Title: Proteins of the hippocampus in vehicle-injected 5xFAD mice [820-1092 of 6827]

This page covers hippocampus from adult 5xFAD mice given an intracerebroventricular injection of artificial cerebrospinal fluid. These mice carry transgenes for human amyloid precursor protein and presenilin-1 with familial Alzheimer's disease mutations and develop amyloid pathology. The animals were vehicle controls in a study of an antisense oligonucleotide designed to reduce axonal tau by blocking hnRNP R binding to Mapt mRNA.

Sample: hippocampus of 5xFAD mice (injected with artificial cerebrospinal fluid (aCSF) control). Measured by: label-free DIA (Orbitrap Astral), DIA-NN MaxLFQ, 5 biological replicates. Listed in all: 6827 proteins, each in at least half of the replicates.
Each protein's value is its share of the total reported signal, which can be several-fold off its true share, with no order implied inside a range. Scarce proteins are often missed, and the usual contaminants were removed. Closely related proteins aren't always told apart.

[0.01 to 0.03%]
4931406C07Rik; Aak1; Aamdc; Abhd14b; Acadl; Acads; Acbd6; Acsl3; Acsl6; Acta1.
Adam22; Adap1; Adk; Adprs; Agap3; Agk; Ahnak; Aip; Aldh9a1; Anxa2.
Ap3b2; Aprt; Aqp4; Arf6; Arpc2; Arpc5l; Atl1; Atp6v1g1; Bcap31; Bles03.
Bpnt1; Bsn; Cacybp; Capza1; Caskin1; Cct3; Cct7; Celf2; Chl1; Ckap5.
Cldn11; Clic1; Clvs1; Coa3; Cops2; Cops4; Cops6; Copz1; Coq7; Cpe.
Cracdl; Crat; Creld1; Crkl; Ctsa; Ctss; Cul3; Cyfip2; Cygb; Cyp46a1.
Cyria; Dctn3; Ddost; Desi1; Dlat; Dnajc6; Dpp3; Echdc1; Echs1; Efnb3.
Eif4g1; Elob; Entpd2; Ephb6; Ethe1; F3; Fahd1; Fam210a; Farsb; Fgf1.
Fubp1; Fundc2; G6pdx; Ganab; Gap43; Gart; Gga3; Glul; Gm2a; Gm56451.
Gnai1; Gnai2; Gng3; Gorasp2; Gpnmb; Gps1; Gria2; Gss; Gstz1; Gtf3c4.
H2-D1; Hagh; Hcfc1; Hcn2; Hint3; Hmox2; Hnmt; Hnrnpab; Hpcal4; Impact.
Ipo5; Isg15; Jpt1; Lcmt1; Lonp1; Lrp1; Lsm3; Lta4h; Lypla1; Lyz2.
Maob; Map1b; Map1s; Map2k6; Map6d1; Mecr; Mgll; Micos13; Mtarc2; Myg1.
Naca; Nagk; Nampt; Ncan; Nckap1; Ncs1; Ncstn; Ndufa10; Ndufa12; Ndufab1.
Ndufaf2; Ndufb8; Nipsnap3b; Nova2; Npl; Nptx1; Ntm; Nucb1; Nudt10/Nudt11; Nutf2.
Oga; Ola1; Opa1; Opa3; Opcml; Osbpl1a; Pcca; Pcyox1; Pdcd10; Pdcd5.
Pdcd6; Pde1a; Pdhx; Pdia4; Pdlim1; Pef1; Pfas; Pfdn2; Pgam2; Pgrmc2.
Phb1; Pitpnc1; Pkia; Plcl1; Plpbp; Plpp3; Pmm1; Pmpcb; Ppp1ca; Ppp1r1b.
Ppp2r5a; Ppp5c; Prkar2a; Prkcsh; Prrt1; Prrt2; Prxl2b; Psd3; Psmb2; Psmc2.
Psmd1; Psmd11; Psmd12; Psmd14; Psmd2; Psmd7; Psmd8; Psmd9; Psme2; Ptges3.
Ptk2b; Ptpn11; Rab21; Rab23; Rab3d; Rab4b; Rab9a; Rabggta; Rabggtb; Rbp1.
Rdx; Rnh1; Rogdi; Rpn1; Rps18; Rps19; Rps28; Sacm1l; Samm50; Sars1.
Sbds; Scamp1; Scamp3; Scrn1; Sdhc; Sdr39u1; Septin6; Septin7; Sgtb; Slc12a5.
Slc25a27; Slc25a51; Slc2a3; Slc44a1; Slc44a2; Slc6a17; Slc7a5; Smap1; Smap2; Snx3.
Stx7; Suclg1; Suclg2; Synpo; Tcof1; Them6; Timm22; Tiprl; Tmed10; Tmem33.
Tmpo; Tmx2; Tpt1; Trnt1; Ttc1; Ttyh3; Tufm; Txn2; Txndc12; Uap1l1.
Ubfd1; Ubl4a; Vcan; Vcl; Vim; Vps26a; Vps29; Vps4b; Vwa5a; Wasl.
Wipf2; Xpo7; Ykt6.